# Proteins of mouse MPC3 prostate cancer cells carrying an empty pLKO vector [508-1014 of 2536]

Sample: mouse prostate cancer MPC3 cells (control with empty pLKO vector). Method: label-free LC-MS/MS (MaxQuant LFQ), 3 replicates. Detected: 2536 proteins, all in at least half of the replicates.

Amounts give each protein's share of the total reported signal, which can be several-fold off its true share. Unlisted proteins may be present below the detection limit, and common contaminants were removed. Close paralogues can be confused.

Fkbp1a — 300 ppm
Supt16h — 290 ppm
Rpl35a — 290 ppm
Grpel1 — 290 ppm
Uqcrc1 — 290 ppm
Csrp2 — 290 ppm
Srsf1 — 290 ppm
Mapk1 — 290 ppm
Ogdh — 290 ppm
Tnks1bp1 — 290 ppm
Xpo1 — 290 ppm
Cdv3 — 290 ppm
Eif3h — 290 ppm
Sparc — 290 ppm
Rab10 — 290 ppm
Pacsin2 — 290 ppm
Prkcsh — 290 ppm
Rps10 — 280 ppm
Ttll12 — 280 ppm
Idh3a — 280 ppm
Ahcyl1 — 280 ppm
Ppp2ca — 280 ppm
Ncapd2 — 280 ppm
Pdgfrb — 280 ppm
Copg1 — 280 ppm
Rpl37a — 280 ppm
Etfa — 280 ppm
Sugt1 — 280 ppm
Ptgs2 — 280 ppm
Adsl — 280 ppm
Bzw1 — 280 ppm
Bub3 — 270 ppm
Ctnnd1 — 270 ppm
Arpc1b — 270 ppm
Psma3 — 270 ppm
Abcf2 — 270 ppm
Ube2v1 — 270 ppm
Pak2 — 270 ppm
P4ha1 — 270 ppm
Ybx3 — 270 ppm
Eif4g2 — 270 ppm
Hnrnpl — 270 ppm
Srp68 — 270 ppm
Prps1 — 270 ppm
Qars1 — 260 ppm
Uqcrc2 — 260 ppm
Uba2 — 260 ppm
Eif2a — 260 ppm
Rps15 — 260 ppm
Psmd7 — 260 ppm
Eif5b — 260 ppm
Aifm1 — 260 ppm
Actr3 — 260 ppm
Gsr — 260 ppm
Dpp3 — 260 ppm
Pfas — 260 ppm
Fkbp3 — 260 ppm
Eif3j1/Eif3j2 — 260 ppm
Ruvbl1 — 250 ppm
Cops2 — 250 ppm
Acat1 — 250 ppm
Capza2 — 250 ppm
Uggt1 — 250 ppm
Luc7l2 — 250 ppm
Rpn2 — 250 ppm
Atxn10 — 250 ppm
Lpp — 250 ppm
Hsd17b12 — 250 ppm
Rps29 — 250 ppm
Hnrnpa3 — 250 ppm
Usp9x — 250 ppm
Thop1 — 250 ppm
Rpl35 — 250 ppm
Adh5 — 250 ppm
Tubb2a — 240 ppm
Sf1 — 240 ppm
Dnajc7 — 240 ppm
Pafah1b1 — 240 ppm
Ilk — 240 ppm
Eloc — 240 ppm
Cars1 — 240 ppm
Rdx — 240 ppm
Sec61b — 240 ppm
Lig1 — 240 ppm
Eif1/Eif1b — 240 ppm
Eif3g — 240 ppm
Plaa — 240 ppm
Sgta — 240 ppm
Atp5pb — 240 ppm
Birc6 — 230 ppm
Vapa — 230 ppm
Ifitm3 — 230 ppm
Dctn2 — 230 ppm
H2bc12/H2bc4/H2bc9/… — 230 ppm
Ak2 — 230 ppm
S100a10 — 230 ppm
Rab6a — 230 ppm
Cd63 — 230 ppm
Dld — 230 ppm
Cdc37 — 230 ppm
Srrm2 — 220 ppm
Atp6v1a — 220 ppm
Ube2i — 220 ppm
Prdx3 — 220 ppm
Ube2m — 220 ppm
Tnc — 220 ppm
Sucla2 — 220 ppm
Ahsa1 — 220 ppm
Sarnp — 220 ppm
Rbbp4 — 220 ppm
Ruvbl2 — 220 ppm
Por — 220 ppm
Ddx19a — 220 ppm
Ptms — 210 ppm
Srsf3 — 210 ppm
Ipo7 — 210 ppm
Eif4e — 210 ppm
Rap1b — 210 ppm
Adss2 — 210 ppm
Prdx5 — 210 ppm
Chd4 — 210 ppm
Anxa7 — 210 ppm
Pgm1 — 210 ppm
Cd2ap — 210 ppm
Clip1 — 210 ppm
Chordc1 — 210 ppm
Fau — 210 ppm
Api5 — 210 ppm
Uso1 — 210 ppm
Ddx21 — 210 ppm
Xpo5 — 200 ppm
Rps23 — 200 ppm
Pla2g4a — 200 ppm
Hsd17b4 — 200 ppm
Glo1 — 200 ppm
Itga5 — 200 ppm
Psmd8 — 200 ppm
Vdac1 — 200 ppm
Ftl1 — 200 ppm
Srrt — 200 ppm
Cfdp1 — 200 ppm
Cbx3 — 200 ppm
Atxn2l — 200 ppm
Puf60 — 200 ppm
Pdha1 — 200 ppm
Cycs — 200 ppm
Srsf6 — 200 ppm
Myo1c — 200 ppm
Ccar1 — 200 ppm
Hk2 — 200 ppm
Capns1 — 190 ppm
Aldh9a1 — 190 ppm
Dlst — 190 ppm
Chmp4b — 190 ppm
Uchl3/Uchl4 — 190 ppm
Lypla1 — 190 ppm
Etfb — 190 ppm
Cops3 — 190 ppm
Uchl5 — 190 ppm
Acot7 — 190 ppm
Tpm3 — 190 ppm
Ssrp1 — 190 ppm
Enah — 190 ppm
H1-2 — 190 ppm
Casp3 — 190 ppm
Sec61a1/Sec61a2 — 190 ppm
Psmb4 — 190 ppm
Eif5 — 190 ppm
Dbnl — 190 ppm
Pdhb — 190 ppm
Sae1 — 190 ppm
Ca13 — 190 ppm
Psmb2 — 190 ppm
Tpd52l2 — 190 ppm
Ecpas — 190 ppm
Oat — 190 ppm
Eif4a3 — 190 ppm
Manf — 180 ppm
Metap2 — 180 ppm
Cd44 — 180 ppm
Ap2a2 — 180 ppm
Ubr4 — 180 ppm
Sec13 — 180 ppm
Nutf2 — 180 ppm
Psma2 — 180 ppm
Smc1a — 180 ppm
Pitpnb — 180 ppm
Aimp2 — 180 ppm
Rab32 — 180 ppm
Trap1 — 180 ppm
Fh — 180 ppm
Anp32e — 180 ppm
Eif3k — 180 ppm
Xpnpep1 — 180 ppm
Acaca — 180 ppm
Ide — 180 ppm
Erp44 — 180 ppm
Mta2 — 180 ppm
Dhx15 — 180 ppm
Cul3 — 180 ppm
Myg1 — 170 ppm
Glg1 — 170 ppm
Rab2a/Rab2b — 170 ppm
Adk — 170 ppm
Twf1 — 170 ppm
Bag6 — 170 ppm
Col12a1 — 170 ppm
Hnrnpab — 170 ppm
Bsg — 170 ppm
Capg — 170 ppm
Sh3bgrl — 170 ppm
Fbxo30 — 170 ppm
Lrrfip1 — 170 ppm
Actr2 — 170 ppm
Kif4 — 170 ppm
Psme3 — 170 ppm
Prrc2c — 170 ppm
Apex1 — 170 ppm
Immt — 170 ppm
Ewsr1 — 170 ppm
Slc25a24 — 170 ppm
Ctsd — 170 ppm
Thbs1 — 170 ppm
Aldh3a1 — 170 ppm
Huwe1 — 170 ppm
Hdac2 — 170 ppm
Fth1 — 170 ppm
Ddx6 — 170 ppm
Sf3b1 — 170 ppm
Rrm1 — 170 ppm
Pnp — 170 ppm
Cnot1 — 170 ppm
Col6a1 — 170 ppm
Sar1a — 170 ppm
Smc3 — 170 ppm
Ehd2 — 170 ppm
H2ac13/H2ac4/Hist1h2an/… — 170 ppm
Gclm — 160 ppm
Tmed10 — 160 ppm
Cast — 160 ppm
Hmgcs1 — 160 ppm
Emc8 — 160 ppm
Sri — 160 ppm
Farsb — 160 ppm
Cul4b — 160 ppm
Ppp1r12a — 160 ppm
Naa10 — 160 ppm
Gnai2 — 160 ppm
Npc2 — 160 ppm
ENSEMBL:ENSBTAP00000032840 — 160 ppm
Lox — 160 ppm
Tomm34 — 160 ppm
Emd — 160 ppm
Psmb3 — 160 ppm
Anxa11 — 160 ppm
Mtdh — 160 ppm
Sec22b — 160 ppm
Memo1 — 160 ppm
Aacs — 160 ppm
Plod3 — 160 ppm
Sqstm1 — 160 ppm
Ccdc47 — 160 ppm
Napa — 160 ppm
Dnm1l — 160 ppm
Jpt2 — 160 ppm
Prmt5 — 160 ppm
Got1 — 160 ppm
Ubap2 — 160 ppm
Eif1ax — 160 ppm
Fn1 — 150 ppm
Igf2r — 150 ppm
Eftud2 — 150 ppm
Acot9/Acot10 — 150 ppm
Ezr — 150 ppm
Ppp2r2a — 150 ppm
Adam9 — 150 ppm
Ythdf1 — 150 ppm
Pycr3 — 150 ppm
Naa50 — 150 ppm
Gfpt1 — 150 ppm
U2af1 — 150 ppm
Tmpo — 150 ppm
Dync1i2 — 150 ppm
Gps1 — 150 ppm
Ipo4 — 150 ppm
Otub1 — 150 ppm
Tuba4a — 150 ppm
Kif11 — 150 ppm
Acat2 — 150 ppm
Akr1b8 — 150 ppm
Srp54 — 150 ppm
Afg2a — 150 ppm
Pycr2 — 150 ppm
Dhfr — 150 ppm
Fkbp2 — 150 ppm
Prkar1a — 150 ppm
Eea1 — 150 ppm
Parp1 — 150 ppm
Hat1 — 150 ppm
Arhgap1 — 150 ppm
Dis3 — 150 ppm
Csnk2a1 — 150 ppm
Tbcb — 150 ppm
Dynll1 — 150 ppm
Hadhb — 150 ppm
Psmd5 — 150 ppm
Cndp2 — 150 ppm
U2af2 — 150 ppm
Bcat1 — 140 ppm
Ap2m1 — 140 ppm
Nudt21 — 140 ppm
Rab18 — 140 ppm
Vapb — 140 ppm
Cops6 — 140 ppm
Tomm70 — 140 ppm
Pgp — 140 ppm
Alyref/Alyref2 — 140 ppm
Cat — 140 ppm
Acadl — 140 ppm
Gnb1 — 140 ppm
Vamp8 — 140 ppm
Rpl38 — 140 ppm
Ube2k — 140 ppm
Skp1 — 140 ppm
Snx12 — 140 ppm
Abcf1 — 140 ppm
Pdcd5 — 140 ppm
Gnb2 — 140 ppm
Lims1 — 140 ppm
Lamb1 — 140 ppm
Psmd14 — 140 ppm
Slk — 140 ppm
Cfl2 — 140 ppm
Cyb5a — 140 ppm
Ncaph — 140 ppm
Snrnp70 — 130 ppm
Vim — 130 ppm
Arl8b — 130 ppm
Rab5c — 130 ppm
Nucb1 — 130 ppm
Rap1gds1 — 130 ppm
Bin1 — 130 ppm
Pfdn2 — 130 ppm
Hsd17b10 — 130 ppm
Csnk2a2 — 130 ppm
Flii — 130 ppm
Prpf8 — 130 ppm
Ergic1 — 130 ppm
Lsm4 — 130 ppm
Cd34 — 130 ppm
Ddost — 130 ppm
Edc4 — 130 ppm
Vps29 — 130 ppm
Epha2 — 130 ppm
Vbp1 — 130 ppm
Cmya5 — 130 ppm, found in 2 of 3
Map2k2 — 130 ppm
Psme1 — 130 ppm
Bag3 — 130 ppm
Anln — 130 ppm
Fermt2 — 130 ppm
Gfm1 — 130 ppm
Capza1 — 130 ppm
Csnk2b — 130 ppm
Sf3b3 — 130 ppm
Fkbp9 — 130 ppm
Bzw2 — 130 ppm
Myl3/Myl1 — 130 ppm
H4c1 — 130 ppm
Pdxdc1 — 130 ppm
Cyb5b — 130 ppm
Pgm2 — 130 ppm
P4ha2 — 130 ppm
Snx2 — 130 ppm
Acadvl — 120 ppm
Rtn3 — 120 ppm
Plin3 — 120 ppm
Ctsb — 120 ppm
Pygb — 120 ppm
Usp15 — 120 ppm
ENSEMBL:ENSBTAP00000037665 — 120 ppm
Elavl1 — 120 ppm
Larp1 — 120 ppm
Hm13 — 120 ppm
Suclg1 — 120 ppm
Arpc2 — 120 ppm
Galk1 — 120 ppm
Rpa1 — 120 ppm
Ndufa4 — 120 ppm
Cops5 — 120 ppm
Suclg2 — 120 ppm
Cmpk1 — 120 ppm
Idh1 — 120 ppm
Znf207 — 120 ppm
Micall2 — 120 ppm
Bclaf1 — 120 ppm
Me1 — 120 ppm
Heatr3 — 120 ppm
Rab8a — 120 ppm
Snx1 — 120 ppm
Grsf1 — 120 ppm
Sub1 — 120 ppm
Clint1 — 120 ppm
Fxr1 — 120 ppm
Drg2 — 120 ppm
Cox4i1 — 110 ppm
Drg1 — 110 ppm
Psmd9 — 110 ppm
Sh3bgrl3 — 110 ppm
Postn — 110 ppm
Rrm2 — 110 ppm
Nap1l4 — 110 ppm
Lman1 — 110 ppm
Nup93 — 110 ppm
Impa1 — 110 ppm
Hcfc1 — 110 ppm
Ndufs1 — 110 ppm
Pitrm1 — 110 ppm
Sec63 — 110 ppm
Farsa — 110 ppm
Hspa14 — 110 ppm
Sf3a1 — 110 ppm
Myo18a — 110 ppm
Dnm2 — 110 ppm
Cul1 — 110 ppm
Gls — 110 ppm
Spr — 110 ppm
FAM120A — 110 ppm
Cpsf6 — 110 ppm
Cops7a — 110 ppm
Sh3glb1 — 110 ppm
Vps26a — 110 ppm
Rsu1 — 110 ppm
Ddx46 — 110 ppm
Parva — 110 ppm
Myh14 — 110 ppm, found in 2 of 3
Fhl3 — 110 ppm
Krt18 — 110 ppm
Far1 — 110 ppm
Igbp1 — 110 ppm
Ppp5c — 110 ppm
Nomo1 — 110 ppm
Vasp — 110 ppm
Ctnna1 — 110 ppm
Cavin1 — 110 ppm
Snrnp200 — 110 ppm
Tmed2 — 100 ppm
Tcerg1 — 100 ppm
Prkaca — 100 ppm
Atp5mf — 100 ppm
Fhl2 — 100 ppm
Snap23 — 100 ppm
Sart3 — 100 ppm
Nln — 100 ppm
Lamp2 — 100 ppm
Eno3 — 100 ppm
Acaa2 — 100 ppm
Dnajc9 — 100 ppm
Shmt1 — 100 ppm
Glod4 — 100 ppm
Pmpca — 100 ppm
Ube2d3 — 100 ppm, found in 2 of 3
Usp7 — 100 ppm
Sec23a — 100 ppm
Snrpd3 — 100 ppm
Samhd1 — 100 ppm
Plpbp — 100 ppm
Maoa — 100 ppm
Glrx3 — 100 ppm
Mvp — 100 ppm
Tnpo3 — 100 ppm
Gsta4 — 100 ppm
Ppil1 — 100 ppm
Ythdf2 — 100 ppm
Grb2 — 100 ppm
Alad — 100 ppm
Rpl22l1 — 99 ppm
Cfap157 — 99 ppm
Atp6v1b2 — 99 ppm
Edf1 — 98 ppm
Ptpn11 — 98 ppm
Clptm1 — 98 ppm
Ogt — 98 ppm
Xrn2 — 98 ppm
Dnajc8 — 98 ppm
Mlkl — 98 ppm
Naa25 — 98 ppm
Timm50 — 97 ppm
Rhog — 97 ppm
Khdrbs1 — 97 ppm
Stx12 — 96 ppm
Sf3a3 — 96 ppm
Dnajc2 — 96 ppm
Man2a1 — 96 ppm
Dazap1 — 96 ppm
Rab1b — 95 ppm
Mri1 — 95 ppm
Pdcl3 — 95 ppm
Qdpr — 95 ppm
Nudcd2 — 95 ppm
Ykt6 — 95 ppm
Adrm1 — 94 ppm
Psph — 94 ppm
Cluh — 94 ppm
Nup98 — 94 ppm
Cisd1 — 94 ppm
Dek — 94 ppm